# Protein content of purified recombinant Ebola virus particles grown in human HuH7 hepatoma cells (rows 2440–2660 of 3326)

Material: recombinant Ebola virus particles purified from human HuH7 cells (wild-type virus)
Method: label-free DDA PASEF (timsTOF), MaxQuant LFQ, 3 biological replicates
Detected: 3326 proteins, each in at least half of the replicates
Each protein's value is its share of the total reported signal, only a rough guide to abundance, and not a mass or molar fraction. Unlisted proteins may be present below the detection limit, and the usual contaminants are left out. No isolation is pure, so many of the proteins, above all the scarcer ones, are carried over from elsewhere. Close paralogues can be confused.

Tyrosine-protein kinase JAK1 (JAK1): 24 ppm, known location: endomembrane system; Serine/threonine-protein kinase WNK1 (WNK1): 24 ppm, known location: cytoplasm and nucleus; Splicing factor 3A subunit 3 (SF3A3): 24 ppm, known location: nucleus; Anaphase-promoting complex subunit 1 (ANAPC1): 24 ppm; NEDD8-activating enzyme E1 regulatory subunit (NAE1): 24 ppm, known location: cell membrane; Dystonin (DST): 24 ppm, detected in 2 of 3, known location: cytoplasm and cytoskeleton; Enoyl-CoA delta isomerase 1, mitochondrial (ECI1): 24 ppm, known location: mitochondrion; GPI-anchor transamidase (PIGK): 24 ppm, known location: endoplasmic reticulum; Target of rapamycin complex 2 subunit MAPKAP1 (MAPKAP1): 24 ppm, known location: cell membrane and endoplasmic reticulum; Protein AAR2 homolog (AAR2): 24 ppm; Glycogenin-1 (GYG1): 24 ppm, detected in 2 of 3, known location: cytoplasm and nucleus; Arylsulfatase L (ARSL): 24 ppm, detected in 2 of 3, known location: Golgi; Peptidyl-prolyl cis-trans isomerase FKBP10 (FKBP10): 24 ppm, detected in 2 of 3, known location: endoplasmic reticulum; Zinc finger CCCH domain-containing protein 18 (ZC3H18): 24 ppm, known location: nucleus; Mitochondrial ornithine transporter 1 (SLC25A15): 24 ppm, detected in 2 of 3, known location: mitochondrion; Insulin receptor (INSR): 24 ppm, known location: cell membrane and late endosome; CYFIP-related Rac1 interactor B (CYRIB): 24 ppm, known location: membrane and mitochondrion; Lysosomal alpha-glucosidase (GAA): 24 ppm, known location: lysosome; DNA-directed RNA polymerases I, II, and III subunit RPABC3 (POLR2H): 24 ppm, known location: nucleus and nucleolus; NADH dehydrogenase [ubiquinone] 1 beta subcomplex subunit 4 (NDUFB4): 24 ppm, detected in 2 of 3, known location: mitochondrion; Mitogen-activated protein kinase 3 (MAPK3): 24 ppm, known location: cytoplasm and nucleus; DNA (cytosine-5)-methyltransferase 1 (DNMT1): 24 ppm, known location: nucleus.
Pituitary tumor-transforming gene 1 protein-interacting protein (PTTG1IP): 24 ppm, detected in 2 of 3, known location: membrane and cytoplasm; Ubiquitin-like-conjugating enzyme ATG3 (ATG3): 24 ppm, known location: cytoplasm; Collagen alpha-1(VI) chain (COL6A1): 24 ppm, known location: secreted and extracellular space; Hydroxymethylglutaryl-CoA lyase, mitochondrial (HMGCL): 23 ppm, detected in 2 of 3, known location: mitochondrion and peroxisome; Large ribosomal subunit protein mL37 (MRPL37): 23 ppm, known location: mitochondrion; Glycogen debranching enzyme (AGL): 23 ppm, known location: cytoplasm; EKC/KEOPS complex subunit TP53RK (TP53RK): 23 ppm, known location: cytoplasm and nucleus; Xylulose kinase (XYLB): 23 ppm; CTP synthase 2 (CTPS2): 23 ppm; Transcriptional activator protein Pur-alpha (PURA): 23 ppm, known location: nucleus; Actin-binding LIM protein 1 (ABLIM1): 23 ppm, known location: cytoplasm and cytoskeleton; E3 ubiquitin-protein ligase TRIP12 (TRIP12): 23 ppm, known location: nucleus and nucleoplasm; TGF-beta receptor type-2 (TGFBR2): 23 ppm, known location: cell membrane and membrane raft; Tyrosine-protein kinase FRK (FRK): 23 ppm, known location: cytoplasm and nucleus; GRIP1-associated protein 1 (GRIPAP1): 23 ppm, known location: early endosome membrane and recycling endosome membrane; SR-related and CTD-associated factor 4 (SCAF4): 23 ppm, known location: nucleus; Collagen alpha-2(V) chain (COL5A2): 23 ppm, known location: secreted and extracellular space; Torsin-1A-interacting protein 2 (TOR1AIP2): 23 ppm, detected in 2 of 3, known location: endoplasmic reticulum and nucleus; E3 ubiquitin-protein ligase BRE1A (RNF20): 23 ppm, known location: nucleus; Calpain-5 (CAPN5): 23 ppm, detected in 2 of 3; WD repeat-containing protein 3 (WDR3): 23 ppm, known location: nucleus and nucleolus; WD repeat domain phosphoinositide-interacting protein 2 (WIPI2): 23 ppm, known location: preautophagosomal structure membrane.
DNA ligase 1 (LIG1): 23 ppm, known location: nucleus; SWI/SNF-related matrix-associated actin-dependent regulator of chromatin subfamily D member 2 (SMARCD2): 23 ppm, known location: nucleus; E3 ubiquitin-protein ligase RNF31 (RNF31): 23 ppm, detected in 2 of 3, known location: cytoplasm; Cyclin-dependent kinase 9 (CDK9): 23 ppm, known location: nucleus and cytoplasm; Ubiquitin carboxyl-terminal hydrolase 13 (USP13): 23 ppm, known location: cytoplasm; Cathepsin Z (CTSZ): 23 ppm, known location: lysosome; N-acetylgalactosamine kinase (GALK2): 23 ppm; G2/mitotic-specific cyclin-B2 (CCNB2): 23 ppm, detected in 2 of 3; Mothers against decapentaplegic homolog 2 (SMAD2): 23 ppm, detected in 2 of 3, known location: cytoplasm and nucleus; SWI/SNF complex subunit SMARCC2 (SMARCC2): 23 ppm, known location: nucleus; Oxysterol-binding protein-related protein 9 (OSBPL9): 23 ppm, detected in 2 of 3, known location: late endosome membrane and Golgi; Protein lin-7 homolog A (LIN7A): 23 ppm, detected in 2 of 3, known location: cell membrane and basolateral cell membrane; GTP:AMP phosphotransferase AK3, mitochondrial (AK3): 23 ppm, detected in 2 of 3, known location: mitochondrion; SCY1-like protein 2 (SCYL2): 23 ppm, known location: cytoplasmic vesicle and clathrin-coated vesicle; Xaa-Pro aminopeptidase 1 (XPNPEP1): 23 ppm, known location: cytoplasm and cytosol; Probable ATP-dependent RNA helicase DHX37 (DHX37): 23 ppm, known location: nucleus and nucleolus; Probable ATP-dependent RNA helicase DDX41 (DDX41): 23 ppm, known location: nucleus and cytoplasm; Telomeric repeat-binding factor 2 (TERF2): 23 ppm, known location: nucleus and chromosome; Sorting nexin-3 (SNX3): 23 ppm, known location: early endosome and cytoplasmic vesicle; Aldehyde dehydrogenase X, mitochondrial (ALDH1B1): 23 ppm, detected in 2 of 3, known location: mitochondrion; NAD(P) transhydrogenase, mitochondrial (NNT): 23 ppm, known location: mitochondrion; cGMP-inhibited 3',5'-cyclic phosphodiesterase 3A (PDE3A): 23 ppm, known location: membrane and cytoplasm.
Nuclear pore complex protein Nup85 (NUP85): 23 ppm, known location: nucleus and nuclear pore complex; Set1/Ash2 histone methyltransferase complex subunit ASH2 (ASH2L): 22 ppm, known location: nucleus; Immunoglobulin superfamily member 3 (IGSF3): 22 ppm, known location: membrane; Muscleblind-like protein 1 (MBNL1): 22 ppm, detected in 2 of 3, known location: nucleus and cytoplasm; NF-kappa-B essential modulator (IKBKG): 22 ppm, known location: cytoplasm and nucleus; Folliculin (FLCN): 22 ppm, known location: lysosome and cytoplasm; Chromodomain-helicase-DNA-binding protein 2 (CHD2): 22 ppm, known location: nucleus; Arfaptin-1 (ARFIP1): 22 ppm, known location: Golgi; Engulfment and cell motility protein 2 (ELMO2): 22 ppm, known location: cytoplasm and cytosol; Golgi resident protein GCP60 (ACBD3): 22 ppm, known location: Golgi and mitochondrion; ADP-dependent glucokinase (ADPGK): 22 ppm, detected in 2 of 3, known location: secreted; YTH domain-containing protein 1 (YTHDC1): 22 ppm, detected in 2 of 3, known location: nucleus; Cartilage-associated protein (CRTAP): 22 ppm, known location: secreted and extracellular space; Exocyst complex component 8 (EXOC8): 22 ppm, known location: cytoplasm and perinuclear region; UDP-glucuronic acid decarboxylase 1 (UXS1): 22 ppm, known location: Golgi; Probable ATP-dependent RNA helicase DDX49 (DDX49): 22 ppm, known location: nucleus and nucleolus; DNA repair protein complementing XP-C cells (XPC): 22 ppm, detected in 2 of 3, known location: nucleus and chromosome; SPRY domain-containing protein 7 (SPRYD7): 22 ppm; Superkiller complex protein 2 (SKIC2): 22 ppm, known location: nucleus and cytoplasm; TBC1 domain family member 5 (TBC1D5): 22 ppm, known location: endosome membrane and cytoplasmic vesicle; Polymerase delta-interacting protein 3 (POLDIP3): 22 ppm, known location: nucleus and cytoplasm; Paired amphipathic helix protein Sin3a (SIN3A): 22 ppm, known location: nucleus and nucleolus.
General transcription factor 3C polypeptide 2 (GTF3C2): 22 ppm, known location: nucleus; Integrator complex assembly factor BRAT1 (BRAT1): 22 ppm, known location: nucleus and cytoplasm; Inner nuclear membrane protein Man1 (LEMD3): 22 ppm, detected in 2 of 3, known location: nucleus; Peptidyl-prolyl cis-trans isomerase FKBP5 (FKBP5): 22 ppm, known location: cytoplasm and nucleus; Ankycorbin (RAI14): 22 ppm, detected in 2 of 3, known location: cytoplasm and cytoskeleton; Thiamine transporter 1 (SLC19A2): 22 ppm, detected in 2 of 3, known location: cell membrane; Mitochondrial inner membrane m-AAA protease component AFG3L2 (AFG3L2): 22 ppm, known location: mitochondrion; ADP-ribosylation factor-like protein 6-interacting protein 1 (ARL6IP1): 22 ppm, detected in 2 of 3, known location: endomembrane system and endoplasmic reticulum; ADP-ribosylation factor-like protein 8A (ARL8A): 22 ppm, detected in 2 of 3, known location: late endosome membrane and lysosome; Acylglycerol kinase, mitochondrial (AGK): 22 ppm, known location: mitochondrion; Thioredoxin domain-containing protein 12 (TXNDC12): 22 ppm, detected in 2 of 3, known location: endoplasmic reticulum; SEC14-like protein 1 (SEC14L1): 22 ppm, known location: cytoplasm and Golgi; Heat shock 70 kDa protein 13 (HSPA13): 22 ppm, known location: microsome and endoplasmic reticulum; Golgin subfamily A member 5 (GOLGA5): 22 ppm, known location: Golgi; Beta-1,4-galactosyltransferase 1 (B4GALT1): 22 ppm, detected in 2 of 3, known location: Golgi and cell membrane; Platelet endothelial cell adhesion molecule (PECAM1): 22 ppm, known location: cell membrane and membrane raft; Branched-chain-amino-acid aminotransferase, cytosolic (BCAT1): 22 ppm, known location: cytoplasm; Arginase-1 (ARG1): 22 ppm, known location: cytoplasm and cytoplasmic granule; Syntaxin-binding protein 2 (STXBP2): 22 ppm; AT-rich interactive domain-containing protein 3B (ARID3B): 22 ppm, detected in 2 of 3, known location: nucleus; Mitochondrial dicarboxylate carrier (SLC25A10): 22 ppm, detected in 2 of 3, known location: mitochondrion; Golgi reassembly-stacking protein 2 (GORASP2): 22 ppm, detected in 2 of 3, known location: Golgi and endoplasmic reticulum.
Guanine nucleotide-binding protein-like 3-like protein (GNL3L): 22 ppm, known location: nucleus and nucleolus; Kelch-like protein 13 (KLHL13): 22 ppm; Metal transporter CNNM3 (CNNM3): 22 ppm, known location: cell membrane; GPI-anchor transamidase component PIGT (PIGT): 21 ppm, detected in 2 of 3, known location: endoplasmic reticulum; Bromodomain-containing protein 3 (BRD3): 21 ppm, detected in 2 of 3, known location: nucleus and chromosome; Plasminogen activator inhibitor 1 (SERPINE1): 21 ppm, known location: secreted; Large ribosomal subunit protein mL62 (MRPL58): 21 ppm, known location: mitochondrion; WD repeat and HMG-box DNA-binding protein 1 (WDHD1): 21 ppm, known location: nucleus and nucleoplasm; Geranylgeranyl transferase type-2 subunit beta (RABGGTB): 21 ppm; Attractin (ATRN): 21 ppm, known location: cell membrane and secreted; Aldehyde dehydrogenase family 16 member A1 (ALDH16A1): 21 ppm; Teneurin-2 (TENM2): 21 ppm, known location: cell membrane and presynaptic cell membrane; Butyrophilin subfamily 2 member A1 (BTN2A1): 21 ppm, known location: membrane; Protein ECT2 (ECT2): 21 ppm, known location: nucleus and cytoplasm; Large ribosomal subunit protein bL19m (MRPL19): 21 ppm, known location: mitochondrion; Negative elongation factor B (NELFB): 21 ppm, known location: nucleus; Guanine nucleotide-binding protein-like 3 (GNL3): 21 ppm, detected in 2 of 3, known location: nucleus and nucleolus; Nuclear pore glycoprotein p62 (NUP62): 21 ppm, detected in 2 of 3, known location: nucleus and nuclear pore complex; NF-X1-type zinc finger protein NFXL1 (NFXL1): 21 ppm, known location: membrane; Dynein light chain roadblock-type 1 (DYNLRB1): 21 ppm, detected in 2 of 3, known location: cytoplasm and cytoskeleton; Phospholipid-transporting ATPase IH (ATP11A): 21 ppm, known location: cell membrane and early endosome; Protein disulfide-isomerase TMX3 (TMX3): 21 ppm, known location: endoplasmic reticulum.
A-kinase anchor protein 10, mitochondrial (AKAP10): 21 ppm, known location: mitochondrion and membrane; Thymidylate synthase (TYMS): 21 ppm, known location: nucleus and cytoplasm; Ras-related protein R-Ras (RRAS): 21 ppm, detected in 2 of 3, known location: cell membrane; Plexin-A1 (PLXNA1): 21 ppm, known location: cell membrane; Protein FAM83D (FAM83D): 21 ppm, known location: cytoplasm and cytoskeleton; ADP-ribosylation factor GTPase-activating protein 3 (ARFGAP3): 21 ppm, known location: cytoplasm and Golgi; WD repeat-containing protein 26 (WDR26): 21 ppm, known location: cytoplasm and nucleus; Cystathionine beta-synthase (CBS): 21 ppm, known location: cytoplasm and nucleus; Tetratricopeptide repeat protein 4 (TTC4): 21 ppm, known location: nucleus and nucleoplasm; Exocyst complex component 3 (EXOC3): 21 ppm, known location: cytoplasm and perinuclear region; Telomere length regulation protein TEL2 homolog (TELO2): 21 ppm, known location: cytoplasm and membrane; Golgi-associated PDZ and coiled-coil motif-containing protein (GOPC): 21 ppm, known location: cytoplasm and Golgi; Inorganic pyrophosphatase 2, mitochondrial (PPA2): 21 ppm, detected in 2 of 3, known location: mitochondrion; Stromal membrane-associated protein 1 (SMAP1): 21 ppm, detected in 2 of 3, known location: cell membrane; Replication protein A 32 kDa subunit (RPA2): 20 ppm, known location: nucleus and pml body; Probable helicase with zinc finger domain (HELZ): 20 ppm, detected in 2 of 3, known location: nucleus; THO complex subunit 4 (ALYREF): 20 ppm, detected in 2 of 3, known location: nucleus and cytoplasm; ARF GTPase-activating protein GIT1 (GIT1): 20 ppm, detected in 2 of 3, known location: cytoplasm and synapse; Tyrosine-protein phosphatase non-receptor type 11 (PTPN11): 20 ppm, known location: cytoplasm and nucleus; Deoxycytidine kinase (DCK): 20 ppm, known location: nucleus; Glycogen phosphorylase, liver form (PYGL): 20 ppm, known location: cytoplasm and cytosol; Mitochondrial disaggregase (CLPB): 20 ppm, detected in 2 of 3, known location: mitochondrion.
Ubiquitin conjugation factor E4 B (UBE4B): 20 ppm, known location: cytoplasm and nucleus; Proteasome assembly chaperone 2 (PSMG2): 20 ppm, known location: nucleus; Integral membrane protein 2C (ITM2C): 20 ppm, known location: lysosome and cell membrane; Motile sperm domain-containing protein 2 (MOSPD2): 20 ppm, known location: endoplasmic reticulum; Protein FAM91A1 (FAM91A1): 20 ppm, known location: Golgi and cytoplasmic vesicle; Golgi apparatus membrane protein TVP23 homolog B (TVP23B): 20 ppm, detected in 2 of 3, known location: membrane; Target of EGR1 protein 1 (TOE1): 20 ppm, known location: nucleus and nucleolus; Protein FAM234A (FAM234A): 20 ppm, known location: membrane; Aminopeptidase B (RNPEP): 20 ppm, known location: secreted; Receptor expression-enhancing protein 5 (REEP5): 20 ppm, known location: endoplasmic reticulum and sarcoplasmic reticulum membrane; Segment polarity protein dishevelled homolog DVL-3 (DVL3): 20 ppm, detected in 2 of 3, known location: cytoplasm; Negative elongation factor E (NELFE): 20 ppm, known location: nucleus and chromosome; Nuclear pore complex protein Nup214 (NUP214): 20 ppm, known location: nucleus and nuclear pore complex; Ras-related protein Rab-27A (RAB27A): 20 ppm, detected in 2 of 3, known location: membrane and melanosome; NADH dehydrogenase [ubiquinone] 1 alpha subcomplex subunit 10, mitochondrial (NDUFA10): 20 ppm, detected in 2 of 3, known location: mitochondrion; Tyrosine-protein kinase Lyn (LYN): 20 ppm, known location: cell membrane and nucleus; Lipoma-preferred partner (LPP): 20 ppm, known location: nucleus and cytoplasm; Angiopoietin-related protein 3 (ANGPTL3): 20 ppm, known location: secreted and cell projection; CCN family member 2 (CCN2): 20 ppm, detected in 2 of 3, known location: secreted and extracellular space; Coronin-2A (CORO2A): 20 ppm; COP9 signalosome complex subunit 7b (COPS7B): 20 ppm, known location: cytoplasm and nucleus; Protein regulator of cytokinesis 1 (PRC1): 20 ppm, known location: nucleus and cytoplasm.
SWI/SNF-related matrix-associated actin-dependent regulator of chromatin subfamily D member 1 (SMARCD1): 20 ppm, detected in 2 of 3, known location: nucleus; SAP domain-containing ribonucleoprotein (SARNP): 20 ppm, known location: nucleus; Vacuolar protein-sorting-associated protein 25 (VPS25): 20 ppm, detected in 2 of 3, known location: cytoplasm and endosome membrane; U3 small nucleolar RNA-associated protein 4 homolog (UTP4): 20 ppm, detected in 2 of 3, known location: nucleus and nucleolus; Myomegalin (PDE4DIP): 20 ppm, detected in 2 of 3, known location: Golgi and cytoplasm; Nucleobindin-2 (NUCB2): 20 ppm, detected in 2 of 3, known location: Golgi and membrane; Separin (ESPL1): 20 ppm, known location: cytoplasm and nucleus; MYG1 exonuclease (MYG1): 20 ppm, known location: nucleus and nucleoplasm; Nonsense-mediated mRNA decay factor SMG8 (SMG8): 20 ppm; E3 ubiquitin-protein ligase TRIM32 (TRIM32): 20 ppm, known location: cytoplasm and mitochondrion; Cell division cycle protein 27 homolog (CDC27): 20 ppm, known location: nucleus and cytoplasm; Ribosomal oxygenase 2 (RIOX2): 20 ppm, known location: nucleus and nucleolus; TOX high mobility group box family member 3 (TOX3/TOX4/TOX2/…): 20 ppm, known location: nucleus; Dipeptidyl peptidase 1 (CTSC): 20 ppm, detected in 2 of 3, known location: lysosome; Serine/threonine-protein kinase Nek9 (NEK9): 20 ppm, known location: cytoplasm and nucleus; Kinesin-like protein KIF1B (KIF1B): 20 ppm, known location: cytoplasm and cytoskeleton; Condensin-2 complex subunit G2 (NCAPG2): 20 ppm, detected in 2 of 3, known location: nucleus; Ethylmalonyl-CoA decarboxylase (ECHDC1): 20 ppm, detected in 2 of 3, known location: cytoplasm and cytosol; Omega-amidase NIT2 (NIT2): 20 ppm, known location: cytoplasm; Ras-related protein Rap-2b (RAP2B): 20 ppm, detected in 2 of 3, known location: recycling endosome membrane; E3 ubiquitin-protein ligase TRIM33 (TRIM33): 20 ppm, known location: nucleus; Rho guanine nucleotide exchange factor 10-like protein (ARHGEF10L): 20 ppm, known location: cytoplasm.
BRISC complex subunit Abraxas 2 (ABRAXAS2): 19 ppm, known location: cytoplasm and nucleus; Small ribosomal subunit protein mS39 (PTCD3): 19 ppm, known location: mitochondrion; Perilipin-3 (PLIN3): 19 ppm, known location: lipid droplet and endosome membrane; RNA 3'-terminal phosphate cyclase-like protein (RCL1): 19 ppm, known location: nucleus and nucleolus; Nuclear valosin-containing protein-like (NVL): 19 ppm, known location: nucleus and nucleoplasm; E3 ubiquitin-protein ligase UBR3 (UBR3): 19 ppm, detected in 2 of 3, known location: membrane; VIP36-like protein (LMAN2L): 19 ppm, detected in 2 of 3, known location: endoplasmic reticulum and Golgi; Splicing factor 45 (RBM17): 19 ppm, known location: nucleus; Exosome complex component CSL4 (EXOSC1): 19 ppm, detected in 2 of 3, known location: nucleus and nucleolus; Retinoblastoma-associated protein (RB1): 19 ppm, known location: nucleus and cytoplasm; Acidic leucine-rich nuclear phosphoprotein 32 family member B (ANP32B): 19 ppm, detected in 2 of 3, known location: nucleus and cytoplasm; Transport and Golgi organization protein 1 homolog (MIA3): 19 ppm, detected in 2 of 3, known location: endoplasmic reticulum; Kinesin-like protein KIF14 (KIF14): 19 ppm, known location: nucleus and cytoplasm; Regulation of nuclear pre-mRNA domain-containing protein 1B (RPRD1B): 19 ppm, known location: nucleus; Conserved oligomeric Golgi complex subunit 5 (COG5): 19 ppm, known location: cytoplasm and cytosol; Protein YIPF3 (YIPF3): 19 ppm, known location: cell membrane and cytoplasm; Conserved oligomeric Golgi complex subunit 1 (COG1): 19 ppm, known location: Golgi; Platelet-activating factor acetylhydrolase IB subunit alpha1 (PAFAH1B3): 19 ppm, known location: cytoplasm; Large ribosomal subunit protein mL49 (MRPL49): 19 ppm, detected in 2 of 3, known location: mitochondrion; Arf-GAP with Rho-GAP domain, ANK repeat and PH domain-containing protein 1 (ARAP1): 19 ppm, known location: cytoplasm and Golgi; Medium-chain acyl-CoA ligase ACSF2, mitochondrial (ACSF2): 19 ppm, known location: mitochondrion; Golgi membrane protein 1 (GOLM1): 19 ppm, known location: Golgi.
GAS2-like protein 3 (GAS2L3): 19 ppm, known location: cytoplasm and cytoskeleton.